# CHMP4B, Charged multivesicular body protein 4B, Chlorocebus sabaeus

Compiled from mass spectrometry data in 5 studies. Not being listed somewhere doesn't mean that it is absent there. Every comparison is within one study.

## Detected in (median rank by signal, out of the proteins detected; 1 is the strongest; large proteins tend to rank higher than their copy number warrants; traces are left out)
  COS-7 cells  #850 of 7900 (1 study)
  Vero E6 cells (Chlorocebus sabaeus with Severe acute respiratory syndrome coronavirus 2)  #900 of 4300 (4 studies, 600 to 1700)
  Vero E6 cells  #1300 of 5100 (2 studies, 590 to 2100)